Rattus norvegicus DNA replication licensing factor MCM5 (Mcm5)

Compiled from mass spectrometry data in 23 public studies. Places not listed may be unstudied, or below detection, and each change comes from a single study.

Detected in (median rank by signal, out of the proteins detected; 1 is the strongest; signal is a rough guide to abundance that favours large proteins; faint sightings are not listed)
thymus [rank 160 of 3800 (1 study)]
heart primordium [rank 220 of 7200 (1 study)]
R28 cells [rank 280 of 4200 (1 study)]
primitive heart tube [rank 370 of 7100 (1 study)]
astrocytes [rank 370 of 3700 (1 study)]
INS-1E cells [rank 550 of 6300 (2 studies, 440 to 660)]
PC12 cells [rank 880 of 3700 (2 studies, 720 to 1100)]
cultured neuronal cells [rank 1300 of 6300 (1 study)]
NR8383 cells [rank 1300 of 6000 (1 study)]
testis [rank 1600 of 5600 (1 study)]
lung [rank 2100 of 7600 (2 studies)]
oligodendrocyte precursor cells [rank 1500 of 3400 (1 study)]
ovary [rank 1300 of 2400 (1 study)]
Sertoli cells [rank 1800 of 4400 (1 study)]
spermatids [rank 2000 of 4200 (1 study)]
spermatocytes [rank 2300 of 4300 (1 study)]
bone marrow mesenchymal stromal cells [rank 3100 of 7300 (1 study)]
cardiomyocytes [rank 2700 of 5500 (1 study)]
atrial cardiomyocytes [rank 2600 of 4400 (1 study)]
kidney [rank 3600 of 6200 (2 studies, 2800 to 4300)]

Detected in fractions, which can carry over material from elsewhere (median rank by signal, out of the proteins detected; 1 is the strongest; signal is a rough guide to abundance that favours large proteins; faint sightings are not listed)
L6 myoblasts, membranes [rank 340 of 6200 (1 study)]
INS-1E cells, cytoplasm [rank 420 of 6800 (1 study)]
INS-1E cells, nucleus [rank 500 of 9300 (1 study)]
INS-1E cells, membranes [rank 1800 of 9300 (1 study)]

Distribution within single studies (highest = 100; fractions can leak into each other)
testis 100, lung 63, skeletal muscle 43, kidney 42
tumor cell spheroids 100, microvascular fragment spheroids 35, angiotumoroids 25
fractions of INS-1E cells: nucleus 100, cytoplasm 87, whole 41, membranes 11

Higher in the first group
Tbx18 transduction vs GFP transduction, in neonatal rat ventricular myocytes in culture: 1.5-fold (n=5)

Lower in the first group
angiotumoroid (tumor cells plus microvascular fragments) vs tumor cell spheroid, in angiotumoroids of primary rat breast tumor cells co-cultured with adipose-derived microvascular fragments in low-attachment culture vs spheroids of primary rat breast tumor cells grown in low-attachment culture: 3.7-fold (n=4)
6 days of differentiation vs undifferentiated, in primary oligodendrocyte precursor cells from neonatal rat cortex, differentiated in culture: 2.1-fold (n=2)

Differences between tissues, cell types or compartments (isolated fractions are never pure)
defect callus with scaffold vs contralateral bone, non-diabetic rats, 21 days, in femoral bone tissue of rats: 1.6-fold lower (n=4)
defect callus with scaffold vs contralateral bone, diabetic rats, 21 days, in femoral bone tissue of rats: 2.1-fold lower (n=4)
cytoplasm vs total lysate, in Rattus norvegicus INS-1E cells: 1.7-fold higher (n=3)
membrane fraction vs total lysate, in Rattus norvegicus INS-1E cells: 4.3-fold lower (n=3)
nucleus vs total lysate, in Rattus norvegicus INS-1E cells: 2.2-fold higher (n=3)
testis vs kidney, in Rattus norvegicus: 2.5-fold higher (n=4)